== LOC100776807 (Eukaryotic translation initiation factor 3 subunit G) in Glycine max [I1KXJ9] ==

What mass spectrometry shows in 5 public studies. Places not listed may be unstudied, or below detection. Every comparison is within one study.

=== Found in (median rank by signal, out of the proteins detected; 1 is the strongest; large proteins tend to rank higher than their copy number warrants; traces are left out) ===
  root — no. 740 of 5500 (1 study)
  radicle — no. 610 of 3100 (1 study)
  seed — no. 860 of 3500 (1 study)
  alternative protein food — no. 1100 of 4300 (1 study)
  leaf — no. 2500 of 7200 (1 study)